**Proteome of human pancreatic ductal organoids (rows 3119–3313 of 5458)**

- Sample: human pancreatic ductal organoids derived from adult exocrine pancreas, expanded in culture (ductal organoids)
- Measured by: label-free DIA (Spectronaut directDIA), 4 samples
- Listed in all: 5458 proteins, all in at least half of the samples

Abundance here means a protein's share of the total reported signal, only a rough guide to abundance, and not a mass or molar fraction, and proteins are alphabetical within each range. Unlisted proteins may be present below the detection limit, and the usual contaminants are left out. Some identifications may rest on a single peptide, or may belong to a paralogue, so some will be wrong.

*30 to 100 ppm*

| symbol | accession | description |
| --- | --- | --- |
| ABCB6 | Q9NP58 | ATP-binding cassette sub-family B member 6 |
| ABCB7 | O75027 | Iron-sulfur clusters transporter ABCB7, mitochondrial |
| ADPGK | Q9BRR6 | ADP-dependent glucokinase |
| ADPRS | Q9NX46 | ADP-ribosylhydrolase ARH3 |
| AGTRAP | Q6RW13 | Type-1 angiotensin II receptor-associated protein |
| AKAP1 | Q92667 | A-kinase anchor protein 1, mitochondrial |
| AKAP12 | Q02952 | A-kinase anchor protein 12 |
| AKAP8 | O43823 | A-kinase anchor protein 8 |
| ANKZF1 | Q9H8Y5 | tRNA endonuclease ANKZF1 |
| AP1S3 | Q96PC3 | AP-1 complex subunit sigma-3 |
| ARMC8 | Q8IUR7 | Armadillo repeat-containing protein 8 |
| ARMT1 | Q9H993 | Damage-control phosphatase ARMT1 |
| ATG7 | O95352 | Ubiquitin-like modifier-activating enzyme ATG7 |
| ATP6V0A1 | Q93050 | V-type proton ATPase 116 kDa subunit a 1 |
| B3GNT3 | Q9Y2A9 | N-acetyllactosaminide beta-1,3-N-acetylglucosaminyltransferase 3 |
| BAIAP2 | Q9UQB8 | BAR/IMD domain-containing adapter protein 2 |
| BCKDHB | P21953 | 2-oxoisovalerate dehydrogenase subunit beta, mitochondrial |
| BRCC3 | P46736 | Lys-63-specific deubiquitinase BRCC36 |
| CAMSAP3 | Q9P1Y5 | Calmodulin-regulated spectrin-associated protein 3 |
| CCNY | Q8ND76 | Cyclin-Y |
| CD82 | P27701 | CD82 antigen |
| CELF1 | Q92879 | CUGBP Elav-like family member 1 |
| CERS6 | Q6ZMG9 | Ceramide synthase 6 |
| CGGBP1 | Q9UFW8 | CGG triplet repeat-binding protein 1 |
| CLCN3 | P51790 | H(+)/Cl(-) exchange transporter 3 |
| COA4 | Q9NYJ1 | Cytochrome c oxidase assembly factor 4 homolog, mitochondrial |
| COBLL1 | Q53SF7 | Cordon-bleu protein-like 1 |
| COG3 | Q96JB2 | Conserved oligomeric Golgi complex subunit 3 |
| COG8 | Q96MW5 | Conserved oligomeric Golgi complex subunit 8 |
| COQ8B | Q96D53 | Atypical kinase COQ8B, mitochondrial |
| COX20 | Q5RI15 | Cytochrome c oxidase assembly protein COX20, mitochondrial |
| CPQ | Q9Y646 | Carboxypeptidase Q |
| CPSF1 | Q10570 | Cleavage and polyadenylation specificity factor subunit 1 |
| CRYZL1 | O95825 | Quinone oxidoreductase-like protein 1 |
| CSNK2A2 | P19784 | Casein kinase II subunit alpha' |
| CUL5 | Q93034 | Cullin-5 |
| DCAF13 | Q9NV06 | DDB1- and CUL4-associated factor 13 |
| DDAH2 | O95865 | Putative hydrolase DDAH2 |
| DENND2D | Q9H6A0 | DENN domain-containing protein 2D |
| DHRS7B | Q6IAN0 | Dehydrogenase/reductase SDR family member 7B |
| DHTKD1 | Q96HY7 | 2-oxoadipate dehydrogenase complex component E1 |
| DNAJC13 | O75165 | DnaJ homolog subfamily C member 13 |
| DPCD | Q9BVM2 | Protein DPCD |
| DYNLT1 | P63172 | Dynein light chain Tctex-type 1 |
| ECSIT | Q9BQ95 | Evolutionarily conserved signaling intermediate in Toll pathway, mitochondrial |
| EFL1 | Q7Z2Z2 | Elongation factor-like GTPase 1 |
| EFNB1 | P98172 | Ephrin-B1 |
| EMC3 | Q9P0I2 | ER membrane protein complex subunit 3 |
| EXOC5 | O00471 | Exocyst complex component 5 |
| EXOSC5 | Q9NQT4 | Exosome complex component RRP46 |
| FASTKD2 | Q9NYY8 | FAST kinase domain-containing protein 2, mitochondrial |
| FDX1 | P10109 | Adrenodoxin, mitochondrial |
| FECH | P22830 | Ferrochelatase, mitochondrial |
| FITM2 | Q8N6M3 | Acyl-coenzyme A diphosphatase FITM2 |
| G3BP2 | Q9UN86 | Ras GTPase-activating protein-binding protein 2 |
| GABARAPL2 | P60520 | Gamma-aminobutyric acid receptor-associated protein-like 2 |
| GET4 | Q7L5D6 | Golgi to ER traffic protein 4 homolog |
| GIPC1 | O14908 | PDZ domain-containing protein GIPC1 |
| GOLPH3L | Q9H4A5 | Golgi phosphoprotein 3-like |
| GSDME | O60443 | Gasdermin-E |
| GSTA4 | O15217 | Glutathione S-transferase A4 |
| GTF3C3 | Q9Y5Q9 | General transcription factor 3C polypeptide 3 |
| HDAC6 | Q9UBN7 | Protein deacetylase HDAC6 |
| HGS | O14964 | Hepatocyte growth factor-regulated tyrosine kinase substrate |
| HIKESHI | Q53FT3 | Protein Hikeshi |
| HLA-C | P10321 | HLA class I histocompatibility antigen, C alpha chain |
| HNMT | P50135 | Histamine N-methyltransferase |
| HNRNPLL | Q8WVV9 | Heterogeneous nuclear ribonucleoprotein L-like |
| HOOK1 | Q9UJC3 | Protein Hook homolog 1 |
| HPGD | P15428 | 15-hydroxyprostaglandin dehydrogenase [NAD(+)] |
| HS2ST1 | Q7LGA3 | Heparan sulfate 2-O-sulfotransferase 1 |
| HSPA14 | Q0VDF9 | Heat shock 70 kDa protein 14 |
| HTATSF1 | O43719 | 17S U2 SnRNP complex component HTATSF1 |
| HTT | P42858 | Huntingtin |
| ILK | Q13418 | Scaffold protein ILK |
| IMP4 | Q96G21 | U3 small nucleolar ribonucleoprotein protein IMP4 |
| INTS6L | Q5JSJ4 | Integrator complex subunit 6-like |
| ISYNA1 | Q9NPH2 | Inositol-3-phosphate synthase 1 |
| ITM2B | Q9Y287 | Integral membrane protein 2B |
| ITSN1 | Q15811 | Intersectin-1 |
| LARS2 | Q15031 | Leucine--tRNA ligase, mitochondrial |
| LSM1 | O15116 | U6 snRNA-associated Sm-like protein LSm1 |
| LUC7L3 | O95232 | Luc7-like protein 3 |
| LYPLAL1 | Q5VWZ2 | Lysophospholipase-like protein 1 |
| LZTFL1 | Q9NQ48 | Leucine zipper transcription factor-like protein 1 |
| MACC1 | Q6ZN28 | Metastasis-associated in colon cancer protein 1 |
| MACROD1 | Q9BQ69 | ADP-ribose glycohydrolase MACROD1 |
| MAP3K20 | Q9NYL2 | Mitogen-activated protein kinase kinase kinase 20 |
| MCAT | Q8IVS2 | Malonyl-CoA-acyl carrier protein transacylase, mitochondrial |
| MGAT1 | P26572 | Alpha-1,3-mannosyl-glycoprotein 2-beta-N-acetylglucosaminyltransferase |
| MICU2 | Q8IYU8 | Calcium uptake protein 2, mitochondrial |
| MMAB | Q96EY8 | Corrinoid adenosyltransferase MMAB |
| MPHOSPH8 | Q99549 | M-phase phosphoprotein 8 |
| MRI1 | Q9BV20 | Methylthioribose-1-phosphate isomerase |
| MRPL53 | Q96EL3 | Large ribosomal subunit protein mL53 |
| MRPS12 | O15235 | Small ribosomal subunit protein uS12m |
| MRPS14 | O60783 | Small ribosomal subunit protein uS14m |
| MRPS18A | Q9NVS2 | Large ribosomal subunit protein mL66 |
| MTX2 | O75431 | Metaxin-2 |
| MYL9 | P24844 | Myosin regulatory light polypeptide 9 |
| NAAA | Q02083 | N-acylethanolamine-hydrolyzing acid amidase |
| NARS2 | Q96I59 | Asparaginyl-tRNA synthetase |
| NDUFAF3 | Q9BU61 | NADH dehydrogenase [ubiquinone] 1 alpha subcomplex assembly factor 3 |
| NIP7 | Q9Y221 | 60S ribosome subunit biogenesis protein NIP7 homolog |
| NOL9 | Q5SY16 | Polynucleotide 5'-hydroxyl-kinase NOL9 |
| NRF1 | Q16656 | Nuclear respiratory factor 1 |
| NUDT9 | Q9BW91 | ADP-ribose pyrophosphatase, mitochondrial |
| NUF2 | Q9BZD4 | Kinetochore protein Nuf2 |
| OASL | Q15646 | 2'-5'-oligoadenylate synthase-like protein |
| OGA | O60502 | Protein O-GlcNAcase |
| OSBPL5 | Q9H0X9 | Oxysterol-binding protein-related protein 5 |
| PAF1 | Q8N7H5 | RNA polymerase II-associated factor 1 homolog |
| PAIP2 | Q9BPZ3 | Polyadenylate-binding protein-interacting protein 2 |
| PAPSS2 | O95340 | Bifunctional 3'-phosphoadenosine 5'-phosphosulfate synthase 2 |
| PBXIP1 | Q96AQ6 | Pre-B-cell leukemia transcription factor-interacting protein 1 |
| PCYOX1L | Q8NBM8 | Prenylcysteine oxidase 1-like |
| PCYT1A | P49585 | Choline-phosphate cytidylyltransferase A |
| PEA15 | Q15121 | Astrocytic phosphoprotein PEA-15 |
| PEX3 | P56589 | Peroxisomal biogenesis factor 3 |
| PGM2L1 | Q6PCE3 | Glucose 1,6-bisphosphate synthase |
| PHYH | O14832 | Phytanoyl-CoA dioxygenase, peroxisomal |
| PIGU | Q9H490 | GPI-anchor transamidase component PIGU |
| PIN1 | Q13526 | Peptidyl-prolyl cis-trans isomerase NIMA-interacting 1 |
| PIN4 | Q9Y237 | Peptidyl-prolyl cis-trans isomerase NIMA-interacting 4 |
| PKP4 | Q99569 | Plakophilin-4 |
| PNPLA2 | Q96AD5 | Patatin-like phospholipase domain-containing protein 2 |
| POLD2 | P49005 | DNA polymerase delta subunit 2 |
| POLR2A | P24928 | DNA-directed RNA polymerase II subunit RPB1 |
| PRTFDC1 | Q9NRG1 | Phosphoribosyltransferase domain-containing protein 1 |
| PSENEN | Q9NZ42 | Gamma-secretase subunit PEN-2 |
| PTK2 | Q05397 | Focal adhesion kinase 1 |
| PTPN6 | P29350 | Tyrosine-protein phosphatase non-receptor type 6 |
| PWP2 | Q15269 | Periodic tryptophan protein 2 homolog |
| PYGL | P06737 | Glycogen phosphorylase, liver form |
| PYURF | Q96I23 | Protein preY, mitochondrial |
| RAB1B | Q9H0U4 | Ras-related protein Rab-1B |
| RABGGTA | Q92696 | Geranylgeranyl transferase type-2 subunit alpha |
| RABIF | P47224 | Guanine nucleotide exchange factor MSS4 |
| RALGAPB | Q86X10 | Ral GTPase-activating protein subunit beta |
| RANBP2 | P49792 | E3 SUMO-protein ligase RanBP2 |
| RAP1B | P61224 | Ras-related protein Rap-1b |
| RCE1 | Q9Y256 | CAAX prenyl protease 2 |
| RCL1 | Q9Y2P8 | RNA 3'-terminal phosphate cyclase-like protein |
| RCN2 | Q14257 | Reticulocalbin-2 |
| RETSAT | Q6NUM9 | All-trans-retinol 13,14-reductase |
| RFC3 | P40938 | Replication factor C subunit 3 |
| RPIA | P49247 | Ribose-5-phosphate isomerase |
| RPL7L1 | Q6DKI1 | Ribosomal protein uL30-like |
| RPRD1A | Q96P16 | Regulation of nuclear pre-mRNA domain-containing protein 1A |
| RPRD1B | Q9NQG5 | Regulation of nuclear pre-mRNA domain-containing protein 1B |
| RRM1 | P23921 | Ribonucleoside-diphosphate reductase large subunit |
| SF3B5 | Q9BWJ5 | Splicing factor 3B subunit 5 |
| SFT2D3 | Q587I9 | Vesicle transport protein SFT2C |
| SH3YL1 | Q96HL8 | SH3 domain-containing YSC84-like protein 1 |
| SLC17A5 | Q9NRA2 | Sialin |
| SLC27A1 | Q6PCB7 | Long-chain fatty acid transport protein 1 |
| SLC4A7 | Q9Y6M7 | Sodium bicarbonate cotransporter 3 |
| SMARCA4 | P51532 | SWI/SNF-related matrix-associated actin-dependent regulator of chromatin subfamily A member 4 |
| SPATS2 | Q86XZ4 | Spermatogenesis-associated serine-rich protein 2 |
| SRP19 | P09132 | Signal recognition particle 19 kDa protein |
| STX16 | O14662 | Syntaxin-16 |
| STX6 | O43752 | Syntaxin-6 |
| STX8 | Q9UNK0 | Syntaxin-8 |
| SUN1 | O94901 | SUN domain-containing protein 1 |
| TAMM41 | Q96BW9 | Phosphatidate cytidylyltransferase, mitochondrial |
| TBC1D23 | Q9NUY8 | TBC1 domain family member 23 |
| TFCP2 | Q12800 | Alpha-globin transcription factor CP2 |
| TMEM168 | Q9H0V1 | Transmembrane protein 168 |
| TMEM9B | Q9NQ34 | Transmembrane protein 9B |
| TMX3 | Q96JJ7 | Protein disulfide-isomerase TMX3 |
| TP53I11 | O14683 | Tumor protein p53-inducible protein 11 |
| TPD52L1 | Q16890 | Tumor protein D53 |
| TPP1 | O14773 | Tripeptidyl-peptidase 1 |
| TRAPPC5 | Q8IUR0 | Trafficking protein particle complex subunit 5 |
| TRIM2 | Q9C040 | Tripartite motif-containing protein 2 |
| TRIM4 | Q9C037 | E3 ubiquitin-protein ligase TRIM4 |
| TRIM65 | Q6PJ69 | E3 ubiquitin-protein ligase TRIM65 |
| TRNT1 | Q96Q11 | CCA tRNA nucleotidyltransferase 1, mitochondrial |
| TRPM4 | Q8TD43 | Transient receptor potential cation channel subfamily M member 4 |
| TXNIP | Q9H3M7 | Thioredoxin-interacting protein |
| UAP1 | Q16222 | UDP-N-acetylhexosamine pyrophosphorylase |
| UBE3C | Q15386 | Ubiquitin-protein ligase E3C |
| UBXN6 | Q9BZV1 | UBX domain-containing protein 6 |
| UTP14A | Q9BVJ6 | U3 small nucleolar RNA-associated protein 14 homolog A |
| UTP3 | Q9NQZ2 | Something about silencing protein 10 |
| UTRN | P46939 | Utrophin |
| VAMP3 | Q15836 | Vesicle-associated membrane protein 3 |
| VBP1 | P61758 | Prefoldin subunit 3 |
| VIPAS39 | Q9H9C1 | Spermatogenesis-defective protein 39 homolog |
| VMA21 | Q3ZAQ7 | Vacuolar ATPase assembly integral membrane protein VMA21 |
| VPS25 | Q9BRG1 | Vacuolar protein-sorting-associated protein 25 |
| WASHC3 | Q9Y3C0 | WASH complex subunit 3 |
| YTHDF2 | Q9Y5A9 | YTH domain-containing family protein 2 |
| ZNF638 | Q14966 | Zinc finger protein 638 |
| ZRANB2 | O95218 | Zinc finger Ran-binding domain-containing protein 2 |